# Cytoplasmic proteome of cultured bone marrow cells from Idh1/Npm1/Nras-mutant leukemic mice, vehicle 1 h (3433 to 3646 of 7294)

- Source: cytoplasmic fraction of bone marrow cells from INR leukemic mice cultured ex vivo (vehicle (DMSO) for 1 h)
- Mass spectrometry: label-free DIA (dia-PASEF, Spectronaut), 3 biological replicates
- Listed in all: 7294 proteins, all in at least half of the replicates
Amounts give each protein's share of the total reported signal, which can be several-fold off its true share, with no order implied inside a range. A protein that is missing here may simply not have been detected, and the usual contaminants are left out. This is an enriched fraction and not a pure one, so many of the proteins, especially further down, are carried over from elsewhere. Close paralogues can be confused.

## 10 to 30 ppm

| symbol | description | known location |
| --- | --- | --- |
| Aatf | Protein AATF | nucleus and nucleolus |
| Abhd11 | sn-1-specific diacylglycerol lipase ABHD11 | mitochondrion |
| Actr8 | Actin-related protein 8 | nucleus and chromosome |
| Aff3 | AF4/FMR2 family member 3 | nucleus |
| Aida | Axin interactor, dorsalization-associated protein |  |
| Akr1c18 | Aldo-keto reductase family 1 member C18 | cytoplasm |
| Aldh1b1 | Aldehyde dehydrogenase X, mitochondrial | mitochondrion |
| Anapc7 | Anaphase-promoting complex subunit 7 | cytoplasm and cytoskeleton |
| Ankmy2 | Ankyrin repeat and MYND domain-containing protein 2 | cell projection and cilium |
| Apba1 | Amyloid-beta A4 precursor protein-binding family A member 1 | cytoplasm and perinuclear region |
| Arid2 | AT-rich interactive domain-containing protein 2 | nucleus |
| Arl6ip5 | PRA1 family protein 3 | endoplasmic reticulum and cell membrane |
| Atp2b1 | Plasma membrane calcium-transporting ATPase 1 | cell membrane and basolateral cell membrane |
| Atp5mf | ATP synthase F(0) complex subunit f, mitochondrial | mitochondrion |
| Atp5po | ATP synthase peripheral stalk subunit OSCP, mitochondrial | mitochondrion |
| Avl9 | Late secretory pathway protein AVL9 homolog | recycling endosome and membrane |
| Bcl7b | B-cell CLL/lymphoma 7 protein family member B |  |
| Bcr | Breakpoint cluster region protein | postsynaptic density and cell projection |
| Bloc1s3 | Biogenesis of lysosome-related organelles complex 1 subunit 3 | cytoplasm |
| Bloc1s4 | Biogenesis of lysosome-related organelles complex 1 subunit 4 | cytoplasm |
| Braf | Serine/threonine-protein kinase B-raf | nucleus and cytoplasm |
| Bst2 | Bone marrow stromal antigen 2 | Golgi and cell membrane |
| Bub1b | Mitotic checkpoint serine/threonine-protein kinase BUB1 beta | cytoplasm and nucleus |
| Ca3 | Carbonic anhydrase 3 | cytoplasm |
| Cacul1 | CDK2-associated and cullin domain-containing protein 1 |  |
| Capn7 | Calpain-7 | nucleus |
| Casc3 | Protein CASC3 | cytoplasm and perinuclear region |
| Cavin1 | Caveolae-associated protein 1 | membrane and caveola |
| Ccdc186 | Coiled-coil domain-containing protein 186 |  |
| Ccdc88a | Girdin | cell membrane and cytoplasm |
| Cd34 | Hematopoietic progenitor cell antigen CD34 | membrane |
| Cdc25b | M-phase inducer phosphatase 2 | cytoplasm and cytoskeleton |
| Cdkn2d | Cyclin-dependent kinase 4 inhibitor D | nucleus and cytoplasm |
| Cenpe | Centromere-associated protein E | cytoplasm and cytoskeleton |
| Cep85 | Centrosomal protein of 85 kDa | cytoplasm and cytoskeleton |
| Chaf1b | Chromatin assembly factor 1 subunit B | nucleus and cytoplasm |
| Chek2 | Serine/threonine-protein kinase Chk2 | nucleus and pml body |
| Chtf18 | Chromosome transmission fidelity protein 18 homolog | nucleus |
| Ciao3 | Cytosolic iron-sulfur assembly component 3 |  |
| Cmip | C-Maf-inducing protein | nucleus and cytoplasm |
| Cnp | 2',3'-cyclic-nucleotide 3'-phosphodiesterase | membrane and melanosome |
| Col2a1 | Collagen alpha-1(II) chain | secreted and extracellular space |
| Commd1 | COMM domain-containing protein 1 | nucleus and cytoplasm |
| Commd4 | COMM domain-containing protein 4 | cytoplasm and nucleus |
| Commd7 | COMM domain-containing protein 7 | cytoplasmic vesicle |
| Commd9 | COMM domain-containing protein 9 | nucleus and cytoplasmic vesicle |
| Cops7b | COP9 signalosome complex subunit 7b | cytoplasm and nucleus |
| Cr1l | Complement component receptor 1-like protein | membrane |
| Cytip | Cytohesin-interacting protein | cytoplasm and early endosome |
| Daxx | Death domain-associated protein 6 | cytoplasm and nucleus |
| Dcaf5 | DDB1- and CUL4-associated factor 5 |  |
| Ddhd2 | Triacylglycerol hydrolase DDHD2 | cytoplasm and cytosol |
| Ddx52 | Probable ATP-dependent RNA helicase DDX52 | nucleus and nucleolus |
| Dffb | DNA fragmentation factor subunit beta | cytoplasm and nucleus |
| Dhx34 | Probable ATP-dependent RNA helicase DHX34 |  |
| Dido1 | Death-inducer obliterator 1 | cytoplasm and nucleus |
| Dlg1 | Disks large homolog 1 | cell membrane and basolateral cell membrane |
| Dnttip1 | Deoxynucleotidyltransferase terminal-interacting protein 1 | nucleus |
| Dyrk1b | Dual specificity tyrosine-phosphorylation-regulated kinase 1B | nucleus and nucleolus |
| Elp5 | Elongator complex protein 5 | nucleus and cytoplasm |
| Epb41 | Protein 4.1 | nucleus and cytoplasm |
| Ephb2 | Ephrin type-B receptor 2 | cell membrane and cell projection |
| Ercc3 | General transcription and DNA repair factor IIH helicase/translocase subunit XPB | nucleus |
| Eri3 | ERI1 exoribonuclease 3 |  |
| F10 | Coagulation factor X | secreted |
| Fam98a | Protein FAM98A |  |
| Fbxo7 | F-box only protein 7 | cytoplasm and nucleus |
| Fbxw11 | F-box/WD repeat-containing protein 11 | cytoplasm and nucleus |
| Fcgr2 | Low affinity immunoglobulin gamma Fc region receptor II | cell membrane and cytoplasm |
| Fkbpl | FK506-binding protein-like |  |
| Fmnl2 | Formin-like protein 2 |  |
| Gas7 | Growth arrest-specific protein 7 | cytoplasm |
| Gcc1 | GRIP and coiled-coil domain-containing protein 1 | cytoplasm and Golgi |
| Gem | GTP-binding protein GEM | cell membrane |
| Gemin2 | Gem-associated protein 2 | nucleus and gem |
| Glb1l | Beta-galactosidase-1-like protein | secreted |
| Gls | Glutaminase kidney isoform, mitochondrial | mitochondrion and cytoplasm |
| Gna13 | Guanine nucleotide-binding protein subunit alpha-13 | membrane and melanosome |
| Gtf3c4 | General transcription factor 3C polypeptide 4 | nucleus |
| Homer3 | Homer protein homolog 3 | cytoplasm and postsynaptic density |
| Hsd17b11 | Estradiol 17-beta-dehydrogenase 11 | endoplasmic reticulum and lipid droplet |
| Hycc1 | Hyccin | cytoplasm and cytosol |
| Idua | Alpha-L-iduronidase | lysosome |
| Ints1 | Integrator complex subunit 1 | nucleus |
| IntS13 | Integrator complex subunit 13 | nucleus and cytoplasm |
| Itch | E3 ubiquitin-protein ligase Itchy | cell membrane and cytoplasm |
| Itsn1 | Intersectin-1 | endomembrane system and synapse |
| Kctd10 | BTB/POZ domain-containing adapter for CUL3-mediated RhoA degradation protein 3 | nucleus |
| Kifbp | KIF-binding protein | cytoplasm and cytoskeleton |
| Ldlr | Low-density lipoprotein receptor | cell membrane and membrane |
| Lhpp | Phospholysine phosphohistidine inorganic pyrophosphate phosphatase | cytoplasm and nucleus |
| Lrmda | Leucine-rich melanocyte differentiation-associated protein |  |
| Lrrc41 | Leucine-rich repeat-containing protein 41 |  |
| Lrrc59 | Leucine-rich repeat-containing protein 59 | microsome membrane and endoplasmic reticulum |
| Map2k6 | Dual specificity mitogen-activated protein kinase kinase 6 | nucleus and cytoplasm |
| Mapk7 | Mitogen-activated protein kinase 7 | cytoplasm and nucleus |
| Marf1 | Meiosis regulator and mRNA stability factor 1 | peroxisome |
| Mbd3 | Methyl-CpG-binding domain protein 3 | nucleus and chromosome |
| Mblac1 | Metallo-beta-lactamase domain-containing protein 1 | cytoplasm and cytosol |
| Med17 | Mediator of RNA polymerase II transcription subunit 17 | nucleus |
| Mef2d | Myocyte-specific enhancer factor 2D | nucleus |
| Mefv | Pyrin | cytoplasm and cytoskeleton |
| Mettl16 | RNA N(6)-adenosine-methyltransferase METTL16 | nucleus and cytoplasm |
| Mien1 | Migration and invasion enhancer 1 | cytoplasm and cytosol |
| Mlst8 | Target of rapamycin complex subunit LST8 | lysosome and cytoplasm |
| Mmp9 | Matrix metalloproteinase-9 | secreted and extracellular space |
| Mocos | Molybdenum cofactor sulfurase |  |
| Mospd2 | Motile sperm domain-containing protein 2 | endoplasmic reticulum |
| Mpg | DNA-3-methyladenine glycosylase | cytoplasm and mitochondrion |
| Mphosph6 | M-phase phosphoprotein 6 | nucleus and nucleolus |
| Mrtfa | Myocardin-related transcription factor A | cytoplasm and nucleus |
| Ncapd3 | Condensin-2 complex subunit D3 | nucleus |
| Ncor2 | Nuclear receptor corepressor 2 | nucleus |
| Nde1 | Nuclear distribution protein nudE homolog 1 | cytoplasm and cytoskeleton |
| Ndufa4 | Cytochrome c oxidase subunit NDUFA4 | mitochondrion |
| Nedd1 | Protein NEDD1 | cytoplasm and cytoskeleton |
| Nfyb | Nuclear transcription factor Y subunit beta | nucleus |
| Nlrp10 | NACHT, LRR and PYD domains-containing protein 10 | cytoplasm and cell membrane |
| Nol7 | U3 small nucleolar RNA-associated protein NOL7 | nucleus and nucleolus |
| Nopchap1 | NOP protein chaperone 1 | nucleus |
| Nqo1 | NAD(P)H dehydrogenase [quinone] 1 | cytoplasm and cytosol |
| Nsd2 | Histone-lysine N-methyltransferase NSD2 | nucleus and chromosome |
| Nsd3 | Histone-lysine N-methyltransferase NSD3 | nucleus and chromosome |
| Nup188 | Nucleoporin NUP188 | nucleus and nuclear pore complex |
| Nup37 | Nucleoporin Nup37 | chromosome and centromere |
| Nup62 | Nuclear pore glycoprotein p62 | nucleus and nuclear pore complex |
| Oard1 | ADP-ribose glycohydrolase OARD1 | nucleus and nucleoplasm |
| Paxx | Protein PAXX | nucleus and chromosome |
| Phactr4 | Phosphatase and actin regulator 4 | cytoplasm and cell projection |
| Phax | Phosphorylated adapter RNA export protein | nucleus and nucleoplasm |
| Pik3ca | Phosphatidylinositol 4,5-bisphosphate 3-kinase catalytic subunit alpha isoform |  |
| Pik3cb | Phosphatidylinositol 4,5-bisphosphate 3-kinase catalytic subunit beta isoform | cytoplasm and nucleus |
| Pikfyve | 1-phosphatidylinositol 3-phosphate 5-kinase | endosome membrane and early endosome membrane |
| Pkn2 | Serine/threonine-protein kinase N2 | cytoplasm and nucleus |
| Plaur | Urokinase plasminogen activator surface receptor | cell membrane and secreted |
| Plekhg3 | Pleckstrin homology domain-containing family G member 3 | cytoplasm and cytoskeleton |
| Plekhm1 | Pleckstrin homology domain-containing family M member 1 | autolysosome membrane and endosome membrane |
| Plxnb2 | Plexin-B2 | cell membrane |
| Pmf1 | Polyamine-modulated factor 1 | nucleus and chromosome |
| Polr1e | DNA-directed RNA polymerase I subunit RPA49 | nucleus and nucleolus |
| Polr2m | DNA-directed RNA polymerase II subunit GRINL1A | nucleus |
| Polr3b | DNA-directed RNA polymerase III subunit RPC2 | nucleus and cytoplasm |
| Polr3f | DNA-directed RNA polymerase III subunit RPC6 | nucleus |
| Ppil2 | RING-type E3 ubiquitin-protein ligase PPIL2 | nucleus |
| Ppp1r10 | Serine/threonine-protein phosphatase 1 regulatory subunit 10 | nucleus and chromosome |
| Prkx | cAMP-dependent protein kinase catalytic subunit PRKX | cytoplasm and nucleus |
| Ptpro | Receptor-type tyrosine-protein phosphatase O | membrane |
| Q8K039 | Uncharacterized protein KIAA1143 homolog |  |
| Q9CYI0 | Protein Njmu-R1 |  |
| Rabggtb | Geranylgeranyl transferase type-2 subunit beta |  |
| Racgap1 | Rac GTPase-activating protein 1 | nucleus and cytoplasm |
| Rad1 | Cell cycle checkpoint protein RAD1 | nucleus |
| Ralgapa1 | Ral GTPase-activating protein subunit alpha-1 | cytoplasm and nucleus |
| Ranbp2 | E3 SUMO-protein ligase RanBP2 | nucleus and nuclear pore complex |
| Rasa2 | Ras GTPase-activating protein 2 | cell membrane |
| Rbms1 | RNA-binding motif, single-stranded-interacting protein 1 | nucleus |
| Rcl1 | RNA 3'-terminal phosphate cyclase-like protein | nucleus and nucleolus |
| Ring1 | E3 ubiquitin-protein ligase RING1 | nucleus |
| Riox2 | Ribosomal oxygenase 2 | nucleus and nucleolus |
| Ripor1 | Rho family-interacting cell polarization regulator 1 | cytoplasm and Golgi |
| Rnf123 | E3 ubiquitin-protein ligase RNF123 | cytoplasm |
| Rnf169 | E3 ubiquitin-protein ligase RNF169 | chromosome and nucleus |
| Rnf181 | E3 ubiquitin-protein ligase RNF181 |  |
| RO60 | RNA-binding protein Ro60 | cytoplasm |
| Rpn2 | Dolichyl-diphosphooligosaccharide--protein glycosyltransferase subunit 2 | endoplasmic reticulum |
| Rrbp1 | Ribosome-binding protein 1 | endoplasmic reticulum |
| Runx3 | Runt-related transcription factor 3 | nucleus and cytoplasm |
| S100a1 | Protein S100-A1 | cytoplasm and sarcoplasmic reticulum |
| Scyl2 | SCY1-like protein 2 | cytoplasmic vesicle and clathrin-coated vesicle |
| Sh2b1 | SH2B adapter protein 1 | cytoplasm and membrane |
| Sh2d3c | SH2 domain-containing protein 3C | cytoplasm and cell membrane |
| Sike1 | Suppressor of IKBKE 1 | cytoplasm |
| Sirt7 | NAD-dependent protein deacetylase sirtuin-7 | nucleus and nucleolus |
| Slc25a3 | Solute carrier family 25 member 3 | mitochondrion |
| Slfn2 | Schlafen family member 2 | cytoplasm |
| Smg5 | Nonsense-mediated mRNA decay factor SMG5 | cytoplasm and nucleus |
| Smg6 | Telomerase-binding protein EST1A | nucleus and nucleolus |
| Sorl1 | Sortilin-related receptor | Golgi and endosome membrane |
| Sowahc | Ankyrin repeat domain-containing protein SOWAHC |  |
| Spcs2 | Signal peptidase complex subunit 2 | endoplasmic reticulum |
| Stard7 | StAR-related lipid transfer protein 7, mitochondrial | mitochondrion |
| Stn1 | CST complex subunit STN1 | nucleus and chromosome |
| Strada | STE20-related kinase adapter protein alpha | nucleus and cytoplasm |
| Stx12 | Syntaxin-12 | endosome membrane and Golgi |
| Syngr2 | Synaptogyrin-2 | cytoplasmic vesicle membrane and cytoplasmic vesicle |
| Tbl1x | F-box-like/WD repeat-containing protein TBL1X | nucleus |
| Ten1 | CST complex subunit TEN1 | nucleus and chromosome |
| Thoc3 | THO complex subunit 3 | nucleus |
| Tmco6 | Transmembrane and coiled-coil domain-containing protein 6 | membrane |
| Tnni2 | Troponin I, fast skeletal muscle |  |
| Traf1 | TNF receptor-associated factor 1 | cytoplasm |
| Traf6 | TNF receptor-associated factor 6 | cytoplasm and cell cortex |
| Trap1 | Heat shock protein 75 kDa, mitochondrial | mitochondrion |
| Trim14 | Tripartite motif-containing protein 14 | mitochondrion and cytoplasmic vesicle |
| Trmt1l | tRNA (guanine(27)-N(2))-dimethyltransferase | nucleus and nucleolus |
| Tsen54 | tRNA-splicing endonuclease subunit Sen54 | nucleus and nucleolus |
| Ttc4 | Tetratricopeptide repeat protein 4 | nucleus and nucleoplasm |
| Txlng | Gamma-taxilin | nucleus and cytoplasm |
| Txnip | Thioredoxin-interacting protein | cytoplasm |
| Ubr3 | E3 ubiquitin-protein ligase UBR3 | membrane |
| Uevld | Ubiquitin-conjugating enzyme E2 variant 3 |  |
| Ugt1a7 | UDP-glucuronosyltransferase 1A7 | endoplasmic reticulum |
| Utp14a | U3 small nucleolar RNA-associated protein 14 homolog A | nucleus and nucleolus |
| Utp15 | U3 small nucleolar RNA-associated protein 15 homolog | nucleus and nucleolus |
| Utp25 | U3 small nucleolar RNA-associated protein 25 homolog | nucleus and nucleolus |
| Vps18 | Vacuolar protein sorting-associated protein 18 homolog | late endosome membrane and lysosome |
| Vrk3 | Serine/threonine-protein kinase VRK3 | nucleus and cytoplasm |
| Wdr3 | WD repeat-containing protein 3 | nucleus and nucleolus |
| Wdr45 | WD repeat domain phosphoinositide-interacting protein 4 | preautophagosomal structure and cytoplasm |
| Wdr73 | Integrator complex assembly factor WDR73 | cytoplasm and cytoskeleton |
| Zc3h13 | Zinc finger CCCH domain-containing protein 13 | nucleus and nucleoplasm |
| Zc3hc1 | Zinc finger C3HC-type protein 1 | nucleus |
| Zwilch | Protein zwilch homolog | chromosome and centromere |
| Zwint | Outer kinetochore KNL1 complex subunit ZWINT | nucleus and chromosome |